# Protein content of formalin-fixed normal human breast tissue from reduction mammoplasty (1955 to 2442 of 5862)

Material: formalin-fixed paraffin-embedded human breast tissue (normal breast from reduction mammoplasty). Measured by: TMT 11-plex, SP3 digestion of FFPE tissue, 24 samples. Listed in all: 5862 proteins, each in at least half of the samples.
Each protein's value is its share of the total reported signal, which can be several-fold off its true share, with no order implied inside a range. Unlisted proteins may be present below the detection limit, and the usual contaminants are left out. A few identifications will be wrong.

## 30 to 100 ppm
• ABCD3
• ABCF2
• ABHD10
• ABHD11
• ACADS
• ACAP2
• ACOT13
• ACOX1
• ACP1
• ACSF2
• ACSL4
• ADAM10
• ADNP
• ADRM1
• AGFG1
• AGK
• AIMP2
• AIP
• AKR1C2
• AKT1
• ALAD
• ALDH16A1
• ANK3
• ANKRD17
• ANP32E
• APOC3
• APOL2
• ARFGAP1
• ARFGEF1
• ARFGEF2
• ARFIP1
• ARHGAP18
• ARID1A
• ARL3
• ARPIN
• ARRB1
• ASL
• ATAD2
• ATP13A1
• ATP5F1D
• ATP5F1E
• ATP5IF1
• ATP5PF
• ATP6V1D
• ATRX
• ATXN10
• BAG3
• BCKDHA
• BMS1
• BOLA2
• BPTF
• BRD4
• BTF3L4
• BUD31
• C1QC
• CAB39
• CAPS
• CARM1
• CASP1
• CCDC9
• CCDC93
• CCS
• CD151
• CD5L
• CD81
• CDC42BPB
• CDC6
• CELF1
• CENPV
• CFL2
• CHLSN
• CHMP1A
• CHMP5
• CIAPIN1
• CILP
• CLASP1
• CLASP2
• CLIP1
• CLPX
• COL7A1
• COMP
• COPS3
• COPS5
• CPB1
• CPB2
• CPN2
• CPPED1
• CPSF2
• CPSF3
• CRKL
• CRYL1
• CSPG4
• CTNNBL1
• CTPS2
• CTSC
• CWF19L1
• CYB5A
• CYC1
• CZIB
• DAP3
• DAZAP1
• DBT
• DCPS
• DDI2
• DDT
• DDX50
• DDX56
• DDX60
• DEFA1
• DERA
• DFFA
• DHCR7
• DHRS1
• DHX36
• DHX38
• DNAJC13
• DNTTIP2
• DOCK7
• DPF2
• DPM1
• DPYD
• DRG2
• DSC2
• DTX3L
• DYNLL1
• ECI1
• ECI2
• EFHD1
• EFL1
• EGFR
• EIF2B3
• EIF2B5
• EIF3F
• EIF3K
• EIF4E
• EIF4G3
• EIF6
• ELMO1
• ELOB
• ERGIC1
• ERH
• EVL
• EXOC1
• EXOC2
• EXOC5
• EXOSC2
• EXOSC9
• FABP7
• FAF1
• FAHD2A
• FARP1
• FBXO22
• FKBP2
• FKBP8
• FLAD1
• FMNL1
• FNBP1
• FNBP1L
• FOLR2
• GALNT2
• GAPVD1
• GAR1
• GBA1
• GBF1
• GET3
• GGH
• GIGYF2
• GIMAP1
• GIT1
• GLA
• GLRX3
• GLS
• GLUL
• GM2A
• GMPPA
• GNG12
• GNPDA1
• GNS
• GOLGA2
• GOLGA4
• GORASP2
• GPKOW
• GSK3B
• GYS1
• H1-1
• HACD3
• HAGH
• HBS1L
• HDAC2
• HEATR1
• HIBADH
• HINT2
• HIP1R
• HLA-C
• HLA-DQB1
• HM13
• HMGCL
• HMGCS1
• HMOX2
• HNRNPLL
• HPCAL1
• HSPA12A
• HSPA12B
• HTATIP2
• HTT
• ICAM1
• IDH3B
• IGHV3-43D
• IGHV3-72
• IGHV4-28
• IGHV4-34
• IGHV4-4
• IGKV3D-20
• IMPA1
• INTS3
• IPO4
• IRF2BPL
• ITGA2
• ITGA3
• ITGA5
• ITIH3
• ITPR3
• IWS1
• KANK2
• KDM3B
• KIF2C
• KPNA1
• KRR1
• KYNU
• LAMP2
• LARP4B
• LHPP
• LIG1
• LIN28A
• LLGL2
• LMO7
• LMOD1
• LRG1
• LRRC40
• LSM2
• LSM6
• LSM8
• LTBP2
• LUZP1
• LYAR
• LYPLA1
• LYPLA2
• LYPLAL1
• MAP7D1
• MAPRE2
• MBNL1
• MBOAT7
• MEPCE
• MFGE8
• MICAL1
• MIF
• MMP14
• MPHOSPH10
• MPO
• MPRIP
• MRI1
• MRPL1
• MRPL15
• MRPL21
• MRPL24
• MRPL3
• MRPS31
• MTHFD1L
• MTHFD2
• MTIF2
• MTPAP
• MTPN
• MYO1E
• NAGA
• NCLN
• NCOR2
• NDRG2
• NDUFA10
• NDUFA2
• NDUFB10
• NDUFV2
• NECTIN2
• NEK9
• NELFE
• NEMF
• NENF
• NEXN
• NHP2
• NIFK
• NIT1
• NLN
• NME1
• NOC2L
• NOMO2
• NT5C2
• NTPCR
• NUCB2
• NUP133
• NUP155
• NUP210
• NXF1
• OCIAD1
• OGA
• OGFR
• P4HA2
• PABPN1
• PACSIN3
• PAF1
• PAFAH1B3
• PALM2AKAP2
• PARN
• PAWR
• PAXX
• PBRM1
• PCBD1
• PDCD5
• PDE12
• PDHX
• PEA15
• PFDN5
• PFN2
• PGLYRP2
• PGRMC2
• PHF6
• PIN1
• PIN4
• PIR
• PITHD1
• PKP2
• PLCG1
• PLIN2
• PMM2
• POLD1
• POP1
• PPAN
• PPAT
• PPCS
• PPM1A
• PPM1F
• PPP1R13L
• PPP1R18
• PPP1R9B
• PPP3CA
• PPP4R3A
• PQBP1
• PRKAG1
• PRKAR2B
• PRKRA
• PRPF38B
• PRPS1
• PSMB10
• PSMB8
• PSMB9
• PSMD14
• PUS1
• PXN
• PYCR2
• QKI
• QPRT
• RAB13
• RAB21
• RAB23
• RAB35
• RAB3GAP1
• RAB5A
• RABGGTA
• RAC2
• RAI14
• RAP2B
• RBBP5
• RBM27
• RBM47
• RBMXL1
• RBP1
• RCN2
• RCN3
• RETSAT
• RFC1
• RFC4
• RHEB
• RP2
• RPF2
• RPRD2
• RRM1
• RRM2
• RRP9
• RSF1
• RTN3
• RUFY1
• SARS2
• SCAF1
• SCAF11
• SCAMP3
• SCIN
• SCYL1
• SEC24A
• SEH1L
• SEPTIN8
• SERPINA4
• SERPINA5
• SFXN3
• SGTA
• SH3BP1
• SLC25A11
• SLC25A12
• SLC25A6
• SMAP
• SMARCB1
• SMARCC1
• SNAP29
• SNRPC
• SNX12
• SNX18
• SORBS3
• SP100
• SPR
• SPTBN2
• SRBD1
• SRM
• SRPK1
• SRPX
• SSR1
• SSR3
• SSR4
• STARD10
• STAT6
• STK38
• STRN
• STUB1
• STX12
• STX4
• STX5
• STXBP3
• SULT1A1
• SUN1
• TAP1
• TAP2
• TAPBP
• TBCC
• TEX10
• THOC5
• TIMM50
• TLE3
• TMA7
• TMED4
• TNS3
• TOMM40
• TRA2A
• TRIP6
• TRMT6
• TSG101
• TSPYL5
• TSR1
• TST
• TTC1
• TUBB2A
• TUBB3
• TXNDC12
• UAP1
• UBA7
• UBE2N
• UBE2O
• UBE3A
• UBE3C
• UBLCP1
• UBR5
• UTP14A
• VIRMA
• VPS13C
• VWA1
• WASHC5
• WASL
• WDR11
• WDR37
• WDR43
• WRNIP1
• XAB2
• XPC
• XPOT
• YARS2
• YES1
• YTHDC1
• ZC2HC1A
• ZC3H13
• ZC3H14
• ZMPSTE24
• ZNF207
• ZNF22